# PALS1 – Protein PALS1 in Canis lupus

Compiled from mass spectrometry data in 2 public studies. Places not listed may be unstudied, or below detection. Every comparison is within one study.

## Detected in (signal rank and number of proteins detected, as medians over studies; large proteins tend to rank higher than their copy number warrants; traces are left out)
endothelial colony-forming cells — no. 4900 of 7200 (1 study)

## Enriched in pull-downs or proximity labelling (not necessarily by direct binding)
streptavidin pull-downs of APEX2 proximity-labelled proteins from MDCK-II cells | Pals1-APEX2-EGFP with H2O2 (0 min) vs no-peroxide control | 90× (n=3)
streptavidin pull-downs of APEX2 proximity-labelled proteins from MDCK-II cells | Pals1-APEX2-EGFP (0 min) vs NES-APEX2 control | 56× (n=4)